Title: Arabidopsis thaliana GRXC1 Glutaredoxin-C1 [Q8L8T2]

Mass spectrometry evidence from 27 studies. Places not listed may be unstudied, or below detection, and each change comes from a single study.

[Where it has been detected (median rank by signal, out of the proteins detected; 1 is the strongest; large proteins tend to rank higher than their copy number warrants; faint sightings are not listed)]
* seed  no. 180 of 1400 (3 studies, 180 to 330)
* dry seed  no. 590 of 2800 (1 study)
* seedling  no. 2100 of 4900 (9 studies, middle half 1100 to 3000)
* whole plant  no. 2400 of 4500 (4 studies, 2000 to 3300)
* leaf epidermis  no. 2500 of 3700 (1 study)
* root  no. 3000 of 4500 (3 studies, 1700 to 3200)

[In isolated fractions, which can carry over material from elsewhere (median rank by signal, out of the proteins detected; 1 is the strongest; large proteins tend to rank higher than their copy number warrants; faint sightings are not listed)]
* germinating seed, heat-stable proteome  no. 70 of 490 (1 study)
* seed, polysomes  no. 320 of 5300 (1 study)
* seedling, heat-stable proteome  no. 140 of 650 (1 study)
* seed, monosomes  no. 590 of 6300 (1 study)
* hypocotyl, cytosol  no. 460 of 1700 (1 study)

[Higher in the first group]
* Cvi-0 vs Col-0, imbibed seeds, polysomal fraction [seeds of Arabidopsis thaliana accession Cvi-0 vs seeds of Arabidopsis thaliana accession Col-0]: 2.7-fold (n=3)
* snap33-1 mutant vs wild type [12-day-old Arabidopsis thaliana seedlings]: 2.2-fold (n=3)
* nitrogen starvation vs control with nitrogen, in atg7 knockout [Arabidopsis thaliana plants]: 2.5-fold (n=4)
* nitrogen starvation vs control with nitrogen, in atg8 nine-gene mutant [Arabidopsis thaliana plants]: 2.1-fold (n=4)

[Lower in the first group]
* 10 mM KNO3 vs 1 mM KNO3, in Col-0 wild type [roots of 11-day-old Arabidopsis thaliana seedlings]: 530-fold (n=4)
* 48 h vs 26 h after imbibition [seeds of Arabidopsis thaliana Col-0]: 2-fold (n=3)
* 72 h vs 48 h after imbibition [seeds of Arabidopsis thaliana Col-0]: 1.8-fold (n=3)
* 24 h white light vs 0 h (etiolated) [whole seedlings of Arabidopsis thaliana Col-0 grown 3 days in the dark]: 1.6-fold (n=3)
* 48 h white light vs 0 h (etiolated) [whole seedlings of Arabidopsis thaliana Col-0 grown 3 days in the dark]: 1.8-fold (n=3)
* 72 h white light vs 0 h (etiolated) [whole seedlings of Arabidopsis thaliana Col-0 grown 3 days in the dark]: 2.3-fold (n=3)
* 96 h white light vs 0 h (etiolated) [whole seedlings of Arabidopsis thaliana Col-0 grown 3 days in the dark]: 2.6-fold (n=3)
* rof1 rof2 double mutant vs wild type, both at 22 °C [rof1 rof2 double mutant Arabidopsis thaliana seedlings vs wild-type Arabidopsis thaliana seedlings]: 10-fold (n=3)